Thr-His

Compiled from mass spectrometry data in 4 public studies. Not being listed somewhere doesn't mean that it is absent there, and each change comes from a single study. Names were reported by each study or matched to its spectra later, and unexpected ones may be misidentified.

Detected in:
  jejunum lumen (Homo sapiens) — 1 study
  intestinal lumen (Homo sapiens) — 1 study
  stool (Homo sapiens) — 1 study
  liver (Mus musculus) — 1 study
  cecal contents (Mus musculus) — 1 study
  cecal contents (Mus musculus with Eggerthella lenta) — 1 study
  large intestine contents (Mus musculus) — 1 study
  large intestine contents (Mus musculus with Eggerthella lenta) — 1 study
  small intestine contents (Mus musculus) — 1 study
  small intestine contents (Mus musculus with Eggerthella lenta) — 1 study

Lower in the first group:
  intermittent fasting vs ad libitum feeding, in wild-type mice — liver of adult mice — 3.5x (n=4)